## 1-acylglycerol-3-phosphate O-acyltransferase ABHD5 (ABHD5), Homo sapiens

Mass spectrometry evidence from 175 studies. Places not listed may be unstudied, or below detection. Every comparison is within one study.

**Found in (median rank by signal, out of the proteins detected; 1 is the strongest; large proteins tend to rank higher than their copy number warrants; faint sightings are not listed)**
  thoracic aorta; rank 200 of 6800 (1 study)
  subcutaneous adipose tissue; rank 620 of 3100 (4 studies, 550 to 1100)
  adipocytes; rank 730 of 3700 (2 studies, 190 to 1300)
  visceral adipose tissue; rank 600 of 2300 (3 studies, 600 to 840)
  breast; rank 1500 of 7300 (1 study)
  organotypic epidermis; rank 1400 of 6700 (1 study)
  cultured adipocytes; rank 1600 of 6000 (1 study)
  sputum; rank 1200 of 2600 (1 study)
  SK-BR-3 cells; rank 1300 of 3200 (1 study)
  adrenal gland; rank 2100 of 6300 (3 studies, 2100 to 5000)
  stratum corneum; rank 1700 of 3500 (1 study)
  jejunal enterocytes; rank 2300 of 6200 (1 study)
  skin organoid epidermis; rank 2600 of 7100 (1 study)
  bronchoalveolar lavage fluid; rank 2200 of 4600 (1 study)
  induced hepatocytes; rank 2700 of 5900 (1 study)
  neutrophils; rank 2200 of 3900 (2 studies, 1300 to 3200)
  epithelial cells; rank 1900 of 2900 (1 study)
  heart left ventricle; rank 3000 of 6800 (2 studies, 2600 to 3300)
  hepatic progenitor cells; rank 2100 of 3400 (1 study)
  hepatocyte-like cells; rank 2100 of 3300 (1 study)
  urothelial tumor cells; rank 2200 of 3700 (1 study)
  liver; rank 2800 of 5400 (4 studies, 2100 to 4100)
  jejunal mucosa; rank 3100 of 6400 (1 study)
  skin; rank 2400 of 3800 (2 studies, 1600 to 3200)
  granulosa cells; rank 2600 of 4600 (1 study)
  blood neutrophils; rank 2600 of 4400 (4 studies, 2000 to 2800)
  hepatocytes; rank 2700 of 4300 (2 studies, 2200 to 3200)
  hESC-derived organoids; rank 3400 of 7200 (1 study)
  teratoma; rank 2400 of 3400 (1 study)
  brain; rank 3200 of 6300 (1 study)
  MEG-01 cells; rank 3500 of 7300 (2 studies, 2900 to 4100)
  U2OS cells; rank 3800 of 8700 (1 study)
  MDA-MB-231 cells; rank 2800 of 4700 (3 studies, 2800 to 3200)
  skull bone marrow; rank 2800 of 4300 (1 study)
  LNCaP cells; rank 3400 of 6400 (4 studies, 2800 to 4500)
  iPSC-derived cardiomyocytes; rank 4500 of 11000 (1 study)
  NCI-H660 cells; rank 4200 of 9500 (1 study)
  MIA PaCa-2 cells; rank 4100 of 8600 (1 study)
  occipital artery; rank 2900 of 4200 (1 study)
  HUVEC; rank 3900 of 7700 (2 studies, 3000 to 4900)
  melanoma; rank 3600 of 6100 (2 studies, 2200 to 4900)
  LM2 cells; rank 4000 of 7400 (1 study)
  prostate cancer cells; rank 4500 of 9600 (1 study)
  PSN1 cells; rank 4400 of 8900 (1 study)
  D283 Med cells; rank 4600 of 9600 (1 study)
  K562 cells; rank 4000 of 7500 (7 studies, 1400 to 5200)
  synovial membrane; rank 3900 of 7000 (1 study)
  induced pluripotent stem cells; rank 4200 of 7700 (2 studies, 3800 to 4500)
  Calu-3 cells; rank 4100 of 7400 (2 studies, 3900 to 4400)
  soleus muscle; rank 3700 of 5800 (1 study)
  MCF-7 cells; rank 4200 of 7400 (3 studies, 3200 to 5000)
  SW480 cells; rank 4500 of 8500 (1 study)
  intestinal epithelial cell monolayers; rank 3600 of 5500 (1 study)
  PC-3 cells; rank 4200 of 7600 (3 studies, 3700 to 5600)
  A549 cells; rank 3900 of 6200 (2 studies, 3000 to 4700)
  vertebra bone marrow; rank 3700 of 5400 (1 study)
  22Rv1 cells; rank 3600 of 5200 (1 study)
  pelvis bone marrow; rank 3700 of 5500 (1 study)
  prostate cancer organoids; rank 4300 of 7100 (1 study)
  iPSC-derived neurons; rank 4600 of 8200 (2 studies, 4300 to 4900)
  VCaP cells; rank 4300 of 7100 (1 study)
  H441 cells; rank 4500 of 7700 (2 studies, 4100 to 4900)
  intestinal organoid monolayers (Homo sapiens with microbial community); rank 4100 of 6300 (1 study)
  MCF10A cells; rank 4400 of 7400 (3 studies, 3900 to 5900)
  SUM159PT cells; rank 4200 of 6400 (1 study)
  intestinal organoid monolayers; rank 4200 of 6300 (1 study)
  T47D cells; rank 4000 of 5900 (1 study)
  Calu-3 cells (Homo sapiens with Severe acute respiratory syndrome coronavirus 2); rank 4600 of 7400 (3 studies, 4000 to 4800)
  SaOS-2 cells; rank 4500 of 7000 (1 study)
  lymphoma cell lines; rank 5100 of 9100 (1 study)
  OECM-1 cells; rank 4500 of 6700 (1 study)
  HEK293T cells; rank 4500 of 6700 (4 studies, 4000 to 5900)
  brain endothelial cells; rank 5100 of 8500 (1 study)
  glioblastoma; rank 5000 of 8300 (2 studies, 3900 to 6200)
  1321N1 cells; rank 5800 of 11000 (1 study)
  colon goblet cells; rank 4600 of 6800 (1 study)
  SH-SY5Y cells; rank 5400 of 9000 (2 studies, 5300 to 5400)
  Caco-2 cells (Homo sapiens with Severe acute respiratory syndrome coronavirus 2); rank 4900 of 7400 (1 study)
  kidney endothelial cells; rank 5200 of 8500 (1 study)
  Huh7 cells; rank 5200 of 8200 (3 studies, 3800 to 6100)
  colorectal tumor; rank 5800 of 10000 (1 study)
  lung endothelial cells; rank 5300 of 8500 (1 study)
  Caco-2 cells; rank 5000 of 7400 (1 study)
  NCI-H1975 cells; rank 5100 of 7900 (1 study)
  HT-29 cells; rank 5000 of 7500 (1 study)
  HepG2 cells; rank 5200 of 7900 (2 studies, 3900 to 6400)
  HAP1 cells; rank 4900 of 7100 (1 study)
  CD4+ T cells; rank 5200 of 7700 (1 study)
  SNU-C5 cells (Homo sapiens with Escherichia coli); rank 6000 of 9100 (1 study)
  ovarian tumor; rank 5900 of 8900 (1 study)
  aortic endothelial cells; rank 5900 of 8600 (1 study)
  iPSC-derived macrophages; rank 6300 of 9100 (1 study)
  LS180 cells; rank 7300 of 11000 (1 study)
  Merkel cell carcinoma xenograft tumor (Homo sapiens with Mus musculus); rank 7200 of 11000 (1 study)

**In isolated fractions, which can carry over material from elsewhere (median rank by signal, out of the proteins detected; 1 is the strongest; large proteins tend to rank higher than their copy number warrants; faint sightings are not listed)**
  SUM159PT cells, lipid droplets; rank 41 of 620 (1 study)
  THP-1 macrophages, lipid droplets; rank 150 of 1600 (1 study)
  adipocytes, extracellular vesicles; rank 220 of 920 (1 study)

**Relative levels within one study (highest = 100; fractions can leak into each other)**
  HCC1187 cells 100, HCC1954 cells 80, HCC1569 cells 75, LCC2 cells 68, down to HCC70 cells 53
  T47D cells 100, HCC1419 cells 84, MCF7 cells 61, BT-20 cells 60, down to HCC1143 cells 29
  HCC2157 cells 100, HCC1599 cells 97, BT-549 cells 66, SUM185PE cells 63, down to HCC1937 cells 47
  hepatocytes 100, Kupffer cells 5, hepatic stellate cells 3
  COG-LL-394h cells 100, NALM-6 cells 91, ALL-PO cells 83, 697 cells 82, down to ALL-SIL cells 26
  adipocytes 100, white adipose tissue 37, stromal vascular fraction 2
  K562 cells 100, MOLM-16 cells 43, NOMO-1 cells 34

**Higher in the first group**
  22Rv1 prostate cancer cells vs benign RWPE-1 cells, both in MEM, in human 22Rv1 prostate cancer cells vs human RWPE-1 benign prostate epithelial cells: 1.8× (n=3)
  riboflavin-deficient vs 1 µM riboflavin medium, 96 h, in human A375 melanoma cells: 1.7× (n=5)
  riboflavin-deficient vs 1 µM riboflavin medium, 144 h, in human A375 melanoma cells: 2.4× (n=5)
  LPS (24 h) vs untreated, in differentiated polarized monolayers of human ARPE-19 cells: 2× (n=3)
  osteogenic induction for 14 days vs growth medium (day 0), mock control cells, in human ASC/TERT1 adipose-derived mesenchymal stem cells carrying an empty vector: 2.5× (n=3)
  20 µM E2 vs untreated, in human BT474 breast cancer cells: 2.3× (n=4)
  development group (neonates and infants) vs children and adults, in brain microvessels isolated from post-mortem human cortex: 2× (n=10)
  covalent PIN1 inhibitor CL41 vs DMSO, in cultured human cells: 1.8× (n=2)
  covalent PIN1 inhibitor CL71 vs DMSO, in cultured human cells: 1.5× (n=2)
  cysteine vs untreated, in human cultured cells: 2.2× (n=3)
  rosiglitazone vs solvent control, in adipocytes differentiated in culture from stromal vascular fraction cells of human subcutaneous adipose tissue: 6.1× (n=7)
  embryoid body differentiation vs undifferentiated stem cells, in embryoid bodies differentiated from human HS980 embryonic stem cells vs human HS980 embryonic stem cells: 1.5× (n=3)
  auxin-induced UPF1 depletion (18 h) vs DMSO, in human HCT116 cells with auxin-inducible degron-tagged UPF1: 1.6× (n=5)
  auxin-induced UPF1 depletion (24 h) vs DMSO, in human HCT116 cells with auxin-inducible degron-tagged UPF1: 2.1× (n=4)
  SDHA knockout vs control, in human HEK293 cells: quantified only in SDHA KO (n=3)
  hypoxia (1% O2, 1 week) vs normoxia (21% O2), in human HEK293 wild-type cells: 4× (n=3)
  chronic heat stress 39 °C for 4 days vs 37 °C, Hsp90α knockout, in human HEK293T cells: 1.6× (n=3)
  chronic heat stress 39 °C for 4 days vs 37 °C, Hsp90β knockout, in human HEK293T cells: 2× (n=3)
  MARCHF6 knockout vs non-targeting control, in human HEK293T cells: 2× (n=3)
  narciclasine (24 h) vs DMSO, in human HMC3 microglial cells: 2.1× (n=3)
  elesclomol with CuCl2 vs vehicle (DMSO), in human HT-1080 fibrosarcoma cells: 1.6× (n=3)
  RSL3 vs vehicle (DMSO), in human HT-1080 fibrosarcoma cells: 1.6× (n=3)
  PHD2 and GSTP1 double knockout vs control, in human HT29 colorectal cancer cells: 2.7× (n=3)
  hydrogen peroxide (2 h, lysed 24 h later) vs untreated, in proliferative early-passage human IMR90 lung fibroblasts: 1.7× (n=3)
  induced hepatocytes vs iPSCs, both control, in induced hepatocytes differentiated from human iPSCs in culture vs human induced pluripotent stem cells: 6.7× (n=5)
  day 7 of neuronal induction vs undifferentiated iPSCs, in human iPSC-derived cells carrying doxycycline-inducible NGN2, cultured feeder-free: 1.9× (n=3)
  day 14 of neuronal induction vs undifferentiated iPSCs, in human iPSC-derived cells carrying doxycycline-inducible NGN2, cultured feeder-free: 2.6× (n=3)
  day 4 of differentiation vs day 0 iPSCs, in human Ff-I01 iPSCs differentiated into hepatocyte-like cells in 2D culture: 2.4× (n=2)
  day 7 of differentiation vs day 0 iPSCs, in human Ff-I01 iPSCs differentiated into hepatocyte-like cells in 2D culture: 2.8× (n=3)
  day 9 of differentiation vs day 0 iPSCs, in human Ff-I01 iPSCs differentiated into hepatocyte-like cells in 2D culture: 2.9× (n=3)
  day 11 of differentiation vs day 0 iPSCs, in human Ff-I01 iPSCs differentiated into hepatocyte-like cells in 2D culture: 5.5× (n=3); this study has 3 more such comparisons
  erdafitinib-resistant vs parental, in human JMSU1 bladder cancer cells: 1.9× (n=3)
  activation for 18 h vs unstimulated, in human Jurkat T cells: 1.5× (n=3)
  CDS2 knockout vs control sgRNA, in human K562 leukemia cells: 2.4× (n=4)
  ATP6V1E1 knockdown vs non-targeting control, in lysosomes isolated by Lyso-IP from human K562 CRISPRi cells (total lysosomal extract): 1.5× (n=3)
  LIN28A overexpression vs empty vector, in human K562 cells stably transduced with a lentiviral vector: 1.5× (n=3)
  hepatocellular carcinoma vs intrahepatic cholangiocarcinoma on normal liver, in fresh-frozen tumour tissue from patients with liver or bile duct cancers: 4× (n=6)
  LNCaP prostate cancer cells vs benign RWPE-1 cells, both in MEM, in human LNCaP prostate cancer cells vs human RWPE-1 benign prostate epithelial cells: 3.4× (n=3)
  stimulation (anti-CD3/CD28, IL-12, IL-18, 18 h) vs IL-2 only, in IL-2 expanded human MAIT cells isolated from blood and cultured: 1.7× (n=4)
  TR-57 (150 nM, 48 h) vs DMSO vehicle, in human MDA-MB-231 triple-negative breast cancer cells: 4.2× (n=11)
  sotorasib plus JWJ-01-306 vs sotorasib alone (3 days), in human pancreatic ductal adenocarcinoma cells: 1.5× (n=3)
  PC3 prostate cancer cells vs benign RWPE-1 cells, both in MEM, in human PC3 prostate cancer cells vs human RWPE-1 benign prostate epithelial cells: 1.8× (n=3)
  day 18 vs day 0 of neuronal induction, 3D culture, in human ReNcell neural stem cells differentiated into neurons: 1.4× (n=2)
  vemurafenib-resistant vs vemurafenib-sensitive parental cells, in human RKO colon carcinoma cells: 2.6× (n=7)
  FT671 vs DMSO, undifferentiated, in human SH-SY5Y neuroblastoma cells: 2× (n=3)
  retinoic acid then retinoic acid plus TPA in 3% FBS for 6 days vs undifferentiated, in human SH-SY5Y neuroblastoma cells: 2.3× (n=3)
  long-term endurance training vs untrained, in men, in vastus lateralis skeletal muscle of adult men: 1.4× (n=9)
  CDS2 knockout vs control sgRNA, in human SK-MEL-2 melanoma cells: quantified only in SK-MEL-2 sgCDS2 (n=4)
  EZH2 inhibitor vs DMSO, in human SU-DHL-6 diffuse large B cell lymphoma cells: 1.9× (n=4)
  DOT1L inhibitor plus EZH2 inhibitor vs DMSO, in human SU-DHL-6 diffuse large B cell lymphoma cells: 2× (n=4)
  acidic pH 6.4 vs pH 7.4, both in hypoxia, in human SW1222 colorectal cancer cells: 1.6× (n=3)
  temozolomide for 3 days vs untreated, in human U251 glioblastoma cells under continuous temozolomide treatment: 2.4× (n=5)
  temozolomide for 6 days vs untreated, in human U251 glioblastoma cells under continuous temozolomide treatment: 4.5× (n=5)
  temozolomide for 10 days vs untreated, in human U251 glioblastoma cells under continuous temozolomide treatment: 3.4× (n=5)
  temozolomide for 13 days vs untreated, in human U251 glioblastoma cells under continuous temozolomide treatment: 2× (n=5)
  temozolomide for 21 days vs untreated, in human U251 glioblastoma cells under continuous temozolomide treatment: 2.5× (n=5)
  DON vs untreated, in human U937 promonocytic cells: 1.5× (n=3)
  DON plus prostratin vs untreated, in human U937 promonocytic cells: 1.5× (n=3)

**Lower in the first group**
  long-term zinc treatment vs untreated, in human 22Rv1 prostate cancer cells: 2.3× (n=3)
  nsp15 H235A EndoU mutant vs wild-type SARS-CoV-2 (72 h), in human stem cell-derived lung alveolar type II epithelial cells: 1.5× (n=3)
  triple-negative breast tumor vs matched adjacent non-tumor tissue, in surgically resected breast tissue from patients with triple-negative breast cancer: 4.5× (n=9)
  Torin vs DMSO, in cultured human cells (FamC set): 1.3× (n=4)
  5 µM FRB44 vs untreated, in patient-derived GNS166 glioma stem cells cultured as adherent neural stem cell cultures: 2.1× (n=4)
  non-peripartum cardiomyopathy vs healthy donors, in left ventricular myocardium of adult women: 1.5× (n=4)
  HNF4A DNA-binding domain deletion vs wild type, at day 9, in hepatic progenitor cells (day 9 of differentiation) derived from human embryonic stem cells: 1.7× (n=4)
  HNF4A DNA-binding domain deletion vs wild type, at day 16, in immature hepatocytes (day 16 of differentiation) derived from human embryonic stem cells: quantified only in Day 16 WT (n=4)
  serum starvation (0.01% FBS, 1 day) vs complete medium, in proliferative early-passage human IMR90 lung fibroblasts: 2.5× (n=3)
  day 8 vs day 0 of neuronal differentiation, in H9 human embryonic stem cells differentiating into induced neurons by NGN2 induction: 1.5× (n=2)
  iPSC 201B7 vs parental dermal fibroblasts, in human induced pluripotent stem cells 201B7 vs human dermal fibroblasts HDF1388 in culture: 2.7× (n=3)
  passage 0 vs day 17 of differentiation, in human induced pluripotent stem cells differentiated into keratinocytes in culture: 1.9× (n=5)
  day 7 of neuronal differentiation vs undifferentiated iPSCs, in human KOLF2.1J iPSCs differentiated into neurons in culture: 1.7× (n=5)
  day 10 of neuronal differentiation vs undifferentiated iPSCs, in human KOLF2.1J iPSCs differentiated into neurons in culture: 1.6× (n=5)
  lymphocyte-rich hepatocellular carcinoma vs adjacent normal tissue, in formalin-fixed paraffin-embedded liver tissue from patients with hepatocellular carcinoma: quantified only in adjacent normal (n=13)
  autoimmune hepatitis vs metabolic dysfunction-associated steatotic liver disease, in liver tissue of adults: 1.7× (n=15)
  tamoxifen-resistant (TAMR) cells with 4-hydroxytamoxifen vs parental cells in normal medium, in human MCF7 breast cancer cells: 1.6× (n=3)
  cisplatin-resistant vs cisplatin-sensitive, in human MDA-MB-231 triple-negative breast cancer cells: 1.6× (n=3)
  radioresistant vs parental (radiosensitive), in human MDA-MB-231 triple-negative breast cancer cells: 2× (n=3)
  ALKAL2 with lorlatinib vs ALKAL2 alone, 24 h, in human NB1 neuroblastoma cells: 1.3× (n=2)
  10 µM TBBPA vs DMSO (8 days), in in vitro differentiated human SGBS adipocytes: 1.7× (n=4)
  10 µM TCBPA vs DMSO (8 days), in in vitro differentiated human SGBS adipocytes: 1.5× (n=4)
  500 nM decitabine vs untreated, in human SKOV3-IP1 ovarian cancer cells: quantified only in control (n=3)
  ELX/TEZ/IVA treatment vs baseline before treatment, in sputum of people with cystic fibrosis: 1.6× (n=23)
  aging vs control, in human WI-38 fibroblast cells: 1.8×

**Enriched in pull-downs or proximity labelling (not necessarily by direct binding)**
  673A-MA probe pull-down vs DMSO no-probe control, in streptavidin pull-downs from human cells with doxycycline-induced NRAS Q61R expression after 14 days of senescence induction: quantified only in 673A-MA probe (n=4)

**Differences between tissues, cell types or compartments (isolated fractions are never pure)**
  late vs early endosomes, infected without amphotericin B, in Homo sapiens A549 cells: 4.7× higher (n=3)
  primary adipocytes vs stromal vascular fraction, in Homo sapiens: 42× higher (n=7)
  hepatic stellate cells vs hepatocytes, in Homo sapiens: 34× lower (n=3)
  nucleus vs cytosol, in human neural stem cells: 2.1× higher (n=4)
  whole adipose tissue vs stromal vascular fraction, in Homo sapiens: 15× higher (n=7)